== Cecal content polar metabolites in C57BL/6 mice drinking plain water ==

Luminal contents of the cecum were collected from C57BL/6 mice given vehicle drinking water for 24 hours, as controls in a study of amoxicillin. The cecum houses a dense anaerobic microbial community that ferments dietary residues and modifies host compounds such as bile acids. Extracts were profiled by untargeted reversed-phase LC-MS/MS in positive ion mode.

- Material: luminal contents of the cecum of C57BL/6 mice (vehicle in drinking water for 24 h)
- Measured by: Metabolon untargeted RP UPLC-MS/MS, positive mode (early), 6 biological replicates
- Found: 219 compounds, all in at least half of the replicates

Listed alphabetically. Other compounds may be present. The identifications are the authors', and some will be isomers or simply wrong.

1-Methyl-4-imidazoleacetic acid; 1-Methyl-5-imidazoleacetic acid; 1-Methyladenine; 1-Methyladenosine; 1-Methylhistamine; 1-Methylhistidine; 1-Pyrroline-5-carboxylic acid; 1-Ribosylimidazoleacetic acid (tentative): seen in 3 of 6; 2'-CMP or 3'-CMP; 2'-O-Methylcytidine; 2,8-Quinolinediol; 2-Aminophenol; 2-Hydroxyglutaric acid; 2-Hydroxyquinoline; 2-Oxoarginine (tentative); 3-Amino-2-piperidone; 3-Aminoisobutyric acid; 3-Hydroxyisovalerylcarnitine; 3-Methylhistidine; 3-Ureidopropionic acid; 4-Guanidinobutanoic acid; 5-Aminovaleric acid; 5-Hydroxyindoleacetic acid: seen in 3 of 6; 5-Hydroxylysine.
5-Methyl-2'-deoxycytidine; 5-Methylcytosine; 6-Hydroxydaidzein; 7-Methylguanine; Adenine; Adenosine; ADMA or SDMA; Agmatine; Ala-Leu-Ala; Alanine; Alanylhistidine; Alanylleucine; Alanyllysine; Alanylproline; alpha-Glutamylglutamic acid; Anserine; Anthranilic acid; Arginine; Argininic acid (tentative); Argininosuccinic acid; Asp-Asp; Asparagine; Aspartic acid; beta-Alanine.
Betaine; Betonicine; Biotin: seen in 3 of 6; Butyrylputrescine or Isobutyrylputrescine; Cadaverine: seen in 3 of 6; CAR 2:0; CAR 3:0; CAR 3:0;DC: seen in 5 of 6; CAR 4:0; CAR 4:0;OH: seen in 5 of 6; CAR 5:0;DC; Carboxyethyl-GABA; Carboxymethylproline; Carnitine; Choline; cis-Urocanic acid; Citrulline; CMP; Cyclo(His-Pro); Cystathionine; Cysteinesulfinic acid; Cysteinylglycine; Cytidine; Cytosine.
dAMP; dCMP; Deoxyadenosine; Deoxycarnitine; Deoxycytidine; Deoxymugineic acid: seen in 5 of 6; dGMP: seen in 5 of 6; Diacetylchitobiose: seen in 5 of 6; Diaminopimelic acid; Dimethylglycine; Dipicolinic acid; Ectoine; Ergothioneine; Formiminoglutamic acid; Fructosyllysine; Galactosylhydroxylysine: seen in 5 of 6; gamma-Glutamyl-epsilon-lysine; gamma-Glutamylalanine; gamma-Glutamylcitrulline (tentative); gamma-Glutamylisoleucine (tentative); gamma-Glutamylleucine; gamma-Glutamyllysine; gamma-Glutamylphenylalanine; gamma-Glutamylthreonine.
Glutamic acid; Glutamic acid 5-methyl ester; Glutamine; Glutaminylleucine; Glycerol 3-phosphate; Glycerophosphoglycerol; Glycine; Glycylisoleucine; Glycylleucine; Glycylproline; Glycylvaline; GMP; Guanidoacetic acid; Guanine; Histamine; Histidylalanine; Homocitrulline; Homostachydrine (tentative): seen in 5 of 6; Hydroxymethylpyrimidine; Hydroxytrimethyllysine (tentative); Hypotaurine; Imidazoleacetic acid; Imidazolelactic acid; Imidazolepropionic acid.
Inosine; Isoleucine; Kynurenine; Leucine; Leucylalanine; Leucylglutamine (tentative); Leucylglycine; Leucylhydroxyproline (tentative); Lys-Leu; Lysine; Lysylalanine; Methionine; Methionine sulfone; Methionine sulfoxide; Methylguanidine; Methylphosphate; N,N-Dimethyl-5-aminovaleric acid: seen in 4 of 6; N,N-Dimethylalanine; N-Acetyl-1-methylhistidine (tentative); N-Acetylagmatine: seen in 3 of 6; N-Acetylarginine; N-Acetylasparagine; N-Acetylcadaverine; N-Acetylcitrulline.
N-Acetylcysteine; N-Acetylglucosamine or N-Acetylgalactosamine; N-Acetylglutamic acid; N-Acetylhistamine; N-Acetylhistidine; N-Acetylisoputreanine; N-Acetylmethionine sulfoxide; N-Acetylneuraminic acid; N-Acetylputrescine; N-Acetylserine; N-alpha-Acetylornithine; N-Carbamoylputrescine; N-Methyl-GABA; N-Methylalanine; N-Methylproline; N-Monomethylarginine: seen in 4 of 6; N1,N8-Diacetylspermidine (tentative); N1-Acetylspermidine; N1-Methyl-4-pyridone-3-carboxamide: seen in 3 of 6; N6,N6,N6-Trimethyllysine; N6,N6-Dimethyllysine; N6-Carboxymethyllysine; N6-Methyladenosine; N6-Methyllysine.
NAD+; Nicotianamine; Nicotinamide riboside; Nicotinic acid; Nicotinic acid mononucleotide: seen in 4 of 6; Nicotinic acid riboside; NMN: seen in 4 of 6; o-Tyrosine; Ornithine; Pantetheine; Pantothenic acid; Phe-Ala; Phe-Gly; Phenethylamine; Phenylalanine; Phosphate; Picolinic acid; Pipecolic acid; Piperidine; Proline; Prolylproline; Putrescine: seen in 4 of 6; Pyridoxal; Pyridoxamine.
Pyridoxine: seen in 3 of 6; Pyrraline; Quinolinic acid; Riboflavin; S-Methylcysteine; Sarcosine: seen in 4 of 6; Serine; Serotonin; Spermidine; Succinylcarnitine; Taurine; Thiamine; Threonine; Threonylphenylalanine; trans-4-Hydroxyproline; Trimethylamine N-oxide; Tryptophan; Tryptophylglycine; Tyrosine; UMP; Uracil; Urocanic acid; Valine; Valylglutamine.
Valylleucine; Xanthine; Xanthurenic acid.

The list includes microbial metabolites: imidazolepropionic acid from histidine, the polyamines cadaverine and putrescine with their acetylated forms, and diaminopimelic acid from bacterial cell walls.